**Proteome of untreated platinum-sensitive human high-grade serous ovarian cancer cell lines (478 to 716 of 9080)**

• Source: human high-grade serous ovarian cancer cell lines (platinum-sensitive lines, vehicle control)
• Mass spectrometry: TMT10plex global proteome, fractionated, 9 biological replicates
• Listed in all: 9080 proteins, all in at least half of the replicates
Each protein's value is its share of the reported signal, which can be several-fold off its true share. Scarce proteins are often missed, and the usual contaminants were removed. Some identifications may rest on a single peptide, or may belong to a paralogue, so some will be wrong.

• ST13, Hsc70-interacting protein [P50502]: 0.038%
• DLD, Dihydrolipoyl dehydrogenase, mitochondrial [P09622]: 0.038%
• EIF3D, Eukaryotic translation initiation factor 3 subunit D [O15371]: 0.038%
• STAT1, Signal transducer and activator of transcription 1-alpha/beta [P42224]: 0.038%
• PPIB, Peptidyl-prolyl cis-trans isomerase B [P23284]: 0.038%
• PSMC5, 26S proteasome regulatory subunit 8 [P62195]: 0.038%
• HMGB1, High mobility group protein B1 [P09429]: 0.037%
• CNN3, Calponin-3 [Q15417]: 0.037%
• LTA4H, Leukotriene A-4 hydrolase [P09960]: 0.037%
• NUP214, Nuclear pore complex protein Nup214 [P35658]: 0.037%
• ALDH7A1, Alpha-aminoadipic semialdehyde dehydrogenase [P49419]: 0.037%
• IQGAP3, Ras GTPase-activating-like protein IQGAP3 [Q86VI3]: 0.037%
• RSL1D1, Ribosomal L1 domain-containing protein 1 [O76021]: 0.037%
• PITRM1, Presequence protease, mitochondrial [Q5JRX3]: 0.037%
• ABCF1, ATP-binding cassette sub-family F member 1 [Q8NE71]: 0.037%
• TES, Testin [Q9UGI8]: 0.037%
• ACO2, Aconitate hydratase, mitochondrial [Q99798]: 0.037%
• HDGF, Hepatoma-derived growth factor [P51858]: 0.037%
• TOMM70, Mitochondrial import receptor subunit TOM70 [O94826]: 0.037%
• SRP72, Signal recognition particle subunit SRP72 [O76094]: 0.037%
• GBF1, Golgi-specific brefeldin A-resistance guanine nucleotide exchange factor 1 [Q92538]: 0.037%
• PNP, Purine nucleoside phosphorylase [P00491]: 0.037%
• NQO1, NAD(P)H dehydrogenase [quinone] 1 [P15559]: 0.037%
• RPL9, Large ribosomal subunit protein uL6 [P32969]: 0.037%
• RPL7, Large ribosomal subunit protein uL30 [P18124]: 0.037%
• UBE2O, (E3-independent) E2 ubiquitin-conjugating enzyme [Q9C0C9]: 0.037%
• UBA2, SUMO-activating enzyme subunit 2 [Q9UBT2]: 0.037%
• HNRNPDL, Heterogeneous nuclear ribonucleoprotein D-like [O14979]: 0.037%
• DPYSL3, Dihydropyrimidinase-related protein 3 [Q14195]: 0.037%
• TRIP12, E3 ubiquitin-protein ligase TRIP12 [Q14669]: 0.037%
• LIMA1, LIM domain and actin-binding protein 1 [Q9UHB6]: 0.037%
• NUP153, Nuclear pore complex protein Nup153 [P49790]: 0.037%
• IPO9, Importin-9 [Q96P70]: 0.036%
• SMARCA1, SWI/SNF-related matrix-associated actin-dependent regulator of chromatin subfamily A member 1 [P28370]: 0.036%
• PPA1, Inorganic pyrophosphatase [Q15181]: 0.036%
• UBTF, Nucleolar transcription factor 1 [P17480]: 0.036%
• PLOD2, Procollagen-lysine,2-oxoglutarate 5-dioxygenase 2 [O00469]: 0.036%
• U2AF2, Splicing factor U2AF 65 kDa subunit [P26368]: 0.036%
• SEC31A, D6REX3_HUMAN Protein transport protein Sec31A [D6REX3]: 0.036%
• ANKHD1, Ankyrin repeat and KH domain-containing protein 1 [Q8IWZ3]: 0.036%
• AHCTF1, Protein ELYS [Q8WYP5]: 0.036%
• PHB1, Prohibitin 1 [P35232]: 0.036%
• RAN, GTP-binding nuclear protein Ran [P62826]: 0.036%
• HTATSF1, 17S U2 SnRNP complex component HTATSF1 [O43719]: 0.036%
• SUPT6H, Transcription elongation factor SPT6 [Q7KZ85]: 0.036%
• TCERG1, Transcription elongation regulator 1 [O14776]: 0.036%
• UGP2, UTP--glucose-1-phosphate uridylyltransferase [Q16851]: 0.036%
• RAB1A, Ras-related protein Rab-1A [P62820]: 0.036%
• VPS13C, Intermembrane lipid transfer protein VPS13C [Q709C8]: 0.036%
• PNN, Pinin [Q9H307]: 0.036%
• LAP3, Cytosol aminopeptidase [P28838]: 0.036%
• SMARCA4, SWI/SNF-related matrix-associated actin-dependent regulator of chromatin subfamily A member 4 [P51532]: 0.036%
• QARS1, Glutamine--tRNA ligase [P47897]: 0.035%
• LASP1, LIM and SH3 domain protein 1 [Q14847]: 0.035%
• PSIP1, PC4 and SFRS1-interacting protein [O75475]: 0.035%
• SLC25A24, Mitochondrial adenyl nucleotide antiporter SLC25A24 [Q6NUK1]: 0.035%
• PABPC1, E7ERJ7_HUMAN Polyadenylate-binding protein 1 [E7ERJ7]: 0.035%
• AGL, Glycogen debranching enzyme [P35573]: 0.035%
• LRRFIP1, Leucine-rich repeat flightless-interacting protein 1 [Q32MZ4]: 0.035%
• CEBPZ, CCAAT/enhancer-binding protein zeta [Q03701]: 0.035%
• VAT1, Synaptic vesicle membrane protein VAT-1 homolog [Q99536]: 0.035%
• BCAP31, B-cell receptor-associated protein 31 [P51572]: 0.035%
• FARSB, Phenylalanine--tRNA ligase beta subunit [Q9NSD9]: 0.035%
• FBL, rRNA 2'-O-methyltransferase fibrillarin [P22087]: 0.035%
• PUS7, Pseudouridylate synthase 7 homolog [Q96PZ0]: 0.035%
• RPLP0P6, Putative ribosomal protein uL10-like [Q8NHW5]: 0.035%
• GPD2, Glycerol-3-phosphate dehydrogenase, mitochondrial [P43304]: 0.035%
• RPL13A, Large ribosomal subunit protein uL13 [P40429]: 0.035%
• PRPH, Peripherin [P41219]: 0.035%
• IMPDH2, Inosine-5'-monophosphate dehydrogenase 2 [P12268]: 0.035%
• PSMC6, 26S proteasome regulatory subunit 10B [P62333]: 0.035%
• RPA1, Replication protein A 70 kDa DNA-binding subunit [P27694]: 0.035%
• RRP12, RRP12-like protein [Q5JTH9]: 0.035%
• CD2AP, CD2-associated protein [Q9Y5K6]: 0.035%
• PNPT1, Polyribonucleotide nucleotidyltransferase 1, mitochondrial [Q8TCS8]: 0.034%
• ACTR2, Actin-related protein 2 [P61160]: 0.034%
• DHX30, ATP-dependent RNA helicase DHX30 [Q7L2E3]: 0.034%
• FXR1, RNA-binding protein FXR1 [P51114]: 0.034%
• TNS3, Tensin-3 [Q68CZ2]: 0.034%
• DIDO1, Death-inducer obliterator 1 [Q9BTC0]: 0.034%
• CDC42BPB, Serine/threonine-protein kinase MRCK beta [Q9Y5S2]: 0.034%
• EIF2S1, Eukaryotic translation initiation factor 2 subunit 1 [P05198]: 0.034%
• PGD, 6-phosphogluconate dehydrogenase, decarboxylating [P52209]: 0.034%
• PRRC2A, Protein PRRC2A [P48634]: 0.034%
• EIF4B, Eukaryotic translation initiation factor 4B [P23588]: 0.034%
• MARS1, Methionine--tRNA ligase, cytoplasmic [P56192]: 0.034%
• ADNP, Activity-dependent neuroprotector homeobox protein [Q9H2P0]: 0.034%
• RSF1, Remodeling and spacing factor 1 [Q96T23]: 0.034%
• ANLN, Anillin [Q9NQW6]: 0.034%
• DDX27, Probable ATP-dependent RNA helicase DDX27 [Q96GQ7]: 0.034%
• HARS1, Histidine--tRNA ligase, cytoplasmic [P12081]: 0.034%
• JUP, Junction plakoglobin [P14923]: 0.034%
• SAE1, SUMO-activating enzyme subunit 1 [Q9UBE0]: 0.034%
• ACADVL, Very long-chain specific acyl-CoA dehydrogenase, mitochondrial [P49748]: 0.034%
• SUPT5H, Transcription elongation factor SPT5 [O00267]: 0.034%
• ADH5, Alcohol dehydrogenase class-3 [P11766]: 0.034%
• SF3A1, Splicing factor 3A subunit 1 [Q15459]: 0.034%
• TMED10, Transmembrane emp24 domain-containing protein 10 [P49755]: 0.034%
• NOP2, 28S rRNA (cytosine(4447)-C(5))-methyltransferase [P46087]: 0.034%
• FKBP10, Peptidyl-prolyl cis-trans isomerase FKBP10 [Q96AY3]: 0.034%
• PGM1, Phosphoglucomutase-1 [P36871]: 0.034%
• XPNPEP1, Xaa-Pro aminopeptidase 1 [Q9NQW7]: 0.034%
• SYMPK, Symplekin [Q92797]: 0.034%
• RPS12, Small ribosomal subunit protein eS12 [P25398]: 0.034%
• EIF3E, Eukaryotic translation initiation factor 3 subunit E [P60228]: 0.034%
• NOP58, Nucleolar protein 58 [Q9Y2X3]: 0.034%
• EIF2S2, Eukaryotic translation initiation factor 2 subunit 2 [P20042]: 0.034%
• RANGAP1, Ran GTPase-activating protein 1 [P46060]: 0.034%
• PTK2, Focal adhesion kinase 1 [Q05397]: 0.034%
• YWHAB, 14-3-3 protein beta/alpha [P31946]: 0.034%
• IGF2BP3, Insulin-like growth factor 2 mRNA-binding protein 3 [O00425]: 0.034%
• HNRNPH1, Heterogeneous nuclear ribonucleoprotein H [P31943]: 0.034%
• PUF60, Poly(U)-binding-splicing factor PUF60 [Q9UHX1]: 0.034%
• CLIC1, Chloride intracellular channel protein 1 [O00299]: 0.034%
• DIS3, Exosome complex exonuclease RRP44 [Q9Y2L1]: 0.034%
• NUP133, Nuclear pore complex protein Nup133 [Q8WUM0]: 0.033%
• CTSD, Cathepsin D [P07339]: 0.033%
• THRAP3, Thyroid hormone receptor-associated protein 3 [Q9Y2W1]: 0.033%
• POR, NADPH--cytochrome P450 reductase [P16435]: 0.033%
• ITGA3, Integrin alpha-3 [P26006]: 0.033%
• KPNA2, Importin subunit alpha-1 [P52292]: 0.033%
• ATP6V1A, V-type proton ATPase catalytic subunit A [P38606]: 0.033%
• PHB2, Prohibitin-2 [Q99623]: 0.033%
• RTN4, Reticulon-4 [Q9NQC3]: 0.033%
• DYNC1I2, Cytoplasmic dynein 1 intermediate chain 2 [Q13409]: 0.033%
• LONP1, Lon protease homolog, mitochondrial [P36776]: 0.033%
• OGT, UDP-N-acetylglucosamine--peptide N-acetylglucosaminyltransferase 110 kDa subunit [O15294]: 0.033%
• NOMO2, BOS complex subunit NOMO2 [Q5JPE7]: 0.033%
• CAPN2, Calpain-2 catalytic subunit [P17655]: 0.033%
• MOV10, Helicase MOV-10 [Q9HCE1]: 0.033%
• EPS15, Epidermal growth factor receptor substrate 15 [P42566]: 0.033%
• LGALS1, Galectin-1 [P09382]: 0.033%
• HECTD1, E3 ubiquitin-protein ligase HECTD1 [Q9ULT8]: 0.033%
• NUP210, Nuclear pore membrane glycoprotein 210 [Q8TEM1]: 0.033%
• CAPZA1, F-actin-capping protein subunit alpha-1 [P52907]: 0.033%
• GSN, Gelsolin [P06396]: 0.033%
• RUVBL2, RuvB-like 2 [Q9Y230]: 0.033%
• MYCBP2, E3 ubiquitin-protein ligase MYCBP2 [O75592]: 0.033%
• DNAJA1, DnaJ homolog subfamily A member 1 [P31689]: 0.033%
• EIF2A, Eukaryotic translation initiation factor 2A [Q9BY44]: 0.033%
• RPN2, Dolichyl-diphosphooligosaccharide--protein glycosyltransferase subunit 2 [P04844]: 0.033%
• ARFGEF1, Brefeldin A-inhibited guanine nucleotide-exchange protein 1 [Q9Y6D6]: 0.033%
• MACROH2A1, Core histone macro-H2A.1 [O75367]: 0.033%
• ARHGAP35, Rho GTPase-activating protein 35 [Q9NRY4]: 0.033%
• SMARCA5, SWI/SNF-related matrix-associated actin-dependent regulator of chromatin subfamily A member 5 [O60264]: 0.033%
• PLOD3, Multifunctional procollagen lysine hydroxylase and glycosyltransferase LH3 [O60568]: 0.033%
• KIF11, Kinesin-like protein KIF11 [P52732]: 0.033%
• CS, Citrate synthase, mitochondrial [O75390]: 0.033%
• HNRNPD, Heterogeneous nuclear ribonucleoprotein D0 [Q14103]: 0.033%
• GCC2, GRIP and coiled-coil domain-containing protein 2 [Q8IWJ2]: 0.033%
• RPLP2, Large ribosomal subunit protein P2 [P05387]: 0.033%
• BMS1, Ribosome biogenesis protein BMS1 homolog [Q14692]: 0.032%
• PFKM, ATP-dependent 6-phosphofructokinase, muscle type [P08237]: 0.032%
• USO1, General vesicular transport factor p115 [O60763]: 0.032%
• CBX1, Chromobox protein homolog 1 [P83916]: 0.032%
• RTCB, RNA-splicing ligase RtcB homolog [Q9Y3I0]: 0.032%
• PCM1, Pericentriolar material 1 protein [Q15154]: 0.032%
• SPATS2L, SPATS2-like protein [Q9NUQ6]: 0.032%
• MTHFD1L, Monofunctional C1-tetrahydrofolate synthase, mitochondrial [Q6UB35]: 0.032%
• ZFR, Zinc finger RNA-binding protein [Q96KR1]: 0.032%
• SART3, Spliceosome associated factor 3, U4/U6 recycling protein [Q15020]: 0.032%
• BAIAP2L1, BAR/IMD domain-containing adapter protein 2-like 1 [Q9UHR4]: 0.032%
• MTOR, Serine/threonine-protein kinase mTOR [P42345]: 0.032%
• FH, Fumarate hydratase, mitochondrial [P07954]: 0.032%
• GNL3, Guanine nucleotide-binding protein-like 3 [Q9BVP2]: 0.032%
• DEK, Protein DEK [P35659]: 0.032%
• WARS1, Tryptophan--tRNA ligase, cytoplasmic [P23381]: 0.032%
• U2SURP, U2 snRNP-associated SURP motif-containing protein [O15042]: 0.032%
• RO60, RNA-binding protein RO60 [P10155]: 0.032%
• NDUFS1, NADH-ubiquinone oxidoreductase 75 kDa subunit, mitochondrial [P28331]: 0.032%
• FRYL, Protein furry homolog-like [O94915]: 0.032%
• TPM3, Tropomyosin alpha-3 chain [P06753]: 0.032%
• TSR1, Pre-rRNA-processing protein TSR1 homolog [Q2NL82]: 0.032%
• KNTC1, Kinetochore-associated protein 1 [P50748]: 0.032%
• CUL2, Cullin-2 [Q13617]: 0.032%
• MAP2K2, Dual specificity mitogen-activated protein kinase kinase 2 [P36507]: 0.032%
• RBM14, RNA-binding protein 14 [Q96PK6]: 0.032%
• EPS8L2, Epidermal growth factor receptor kinase substrate 8-like protein 2 [Q9H6S3]: 0.032%
• CHORDC1, Cysteine and histidine-rich domain-containing protein 1 [Q9UHD1]: 0.032%
• RPL7A, Large ribosomal subunit protein eL8 [P62424]: 0.032%
• CIT, Citron Rho-interacting kinase [O14578]: 0.032%
• CACYBP, Calcyclin-binding protein [Q9HB71]: 0.032%
• XPO7, Exportin-7 [Q9UIA9]: 0.032%
• ACTR3, Actin-related protein 3 [P61158]: 0.032%
• RAB3GAP2, Rab3 GTPase-activating protein non-catalytic subunit [Q9H2M9]: 0.032%
• CKB, Creatine kinase B-type [P12277]: 0.032%
• SPAG9, C-Jun-amino-terminal kinase-interacting protein 4 [O60271]: 0.032%
• SART1, U4/U6.U5 tri-snRNP-associated protein 1 [O43290]: 0.032%
• POP1, Ribonucleases P/MRP protein subunit POP1 [Q99575]: 0.032%
• WDR3, WD repeat-containing protein 3 [Q9UNX4]: 0.032%
• ANPEP, Aminopeptidase N [P15144]: 0.032%
• DNM2, Dynamin-2 [P50570]: 0.032%
• CDC5L, Cell division cycle 5-like protein [Q99459]: 0.032%
• CNN2, Calponin-2 [Q99439]: 0.031%
• GALNT2, Polypeptide N-acetylgalactosaminyltransferase 2 [Q10471]: 0.031%
• AP3D1, AP-3 complex subunit delta-1 [O14617]: 0.031%
• PPP1R12A, Protein phosphatase 1 regulatory subunit 12A [O14974]: 0.031%
• DPP3, Dipeptidyl peptidase 3 [Q9NY33]: 0.031%
• NIBAN1, Protein Niban 1 [Q9BZQ8]: 0.031%
• CUX1, Homeobox protein cut-like 1 [P39880]: 0.031%
• BPTF, Nucleosome-remodeling factor subunit BPTF [Q12830]: 0.031%
• POLR2B, DNA-directed RNA polymerase II subunit RPB2 [P30876]: 0.031%
• HSPA4L, Heat shock 70 kDa protein 4L [O95757]: 0.031%
• CTTN, Src substrate cortactin [Q14247]: 0.031%
• URB1, Nucleolar pre-ribosomal-associated protein 1 [O60287]: 0.031%
• RPL18A, Large ribosomal subunit protein eL20 [Q02543]: 0.031%
• SRRM2, Serine/arginine repetitive matrix protein 2 [Q9UQ35]: 0.031%
• ECHS1, Enoyl-CoA hydratase, mitochondrial [P30084]: 0.031%
• CBS, Cystathionine beta-synthase [P35520]: 0.031%
• EIF3L, Eukaryotic translation initiation factor 3 subunit L [Q9Y262]: 0.031%
• USP15, Ubiquitin carboxyl-terminal hydrolase 15 [Q9Y4E8]: 0.031%
• AHSA1, Activator of 90 kDa heat shock protein ATPase homolog 1 [O95433]: 0.031%
• DHX8, ATP-dependent RNA helicase DHX8 [Q14562]: 0.031%
• CAPZB, F-actin-capping protein subunit beta [P47756]: 0.031%
• PAK1, Serine/threonine-protein kinase PAK 1 [Q13153]: 0.031%
• FAM120A, Constitutive coactivator of PPAR-gamma-like protein 1 [Q9NZB2]: 0.031%
• ACO1, Cytoplasmic aconitate hydratase [P21399]: 0.031%
• PCBP1, Poly(rC)-binding protein 1 [Q15365]: 0.031%
• PALLD, Palladin [Q8WX93]: 0.031%
• CDK1, Cyclin-dependent kinase 1 [P06493]: 0.031%
• CUL3, Cullin-3 [Q13618]: 0.031%
• HLTF, Helicase-like transcription factor [Q14527]: 0.031%
• NUDCD1, NudC domain-containing protein 1 [Q96RS6]: 0.031%
• IGF2BP2, Insulin-like growth factor 2 mRNA-binding protein 2 [Q9Y6M1]: 0.031%
• TOMM40, Mitochondrial import receptor subunit TOM40 homolog [O96008]: 0.031%
• KDM3B, Lysine-specific demethylase 3B [Q7LBC6]: 0.031%
• DICER1, Endoribonuclease Dicer [Q9UPY3]: 0.031%
• PSMD13, 26S proteasome non-ATPase regulatory subunit 13 [Q9UNM6]: 0.03%
• FSCN1, Fascin [Q16658]: 0.03%
• GFM1, Elongation factor G, mitochondrial [Q96RP9]: 0.03%
• LETM1, Mitochondrial proton/calcium exchanger protein [O95202]: 0.03%
• UTP14A, U3 small nucleolar RNA-associated protein 14 homolog A [Q9BVJ6]: 0.03%
• PLOD1, Procollagen-lysine,2-oxoglutarate 5-dioxygenase 1 [Q02809]: 0.03%
• SUGP2, SURP and G-patch domain-containing protein 2 [Q8IX01]: 0.03%
• TBCD, Tubulin-specific chaperone D [Q9BTW9]: 0.03%
• PTGES3, Prostaglandin E synthase 3 [Q15185]: 0.03%
• GNL2, Nucleolar GTP-binding protein 2 [Q13823]: 0.03%
• MTA1, Metastasis-associated protein MTA1 [Q13330]: 0.03%
• PSPC1, Paraspeckle component 1 [Q8WXF1]: 0.03%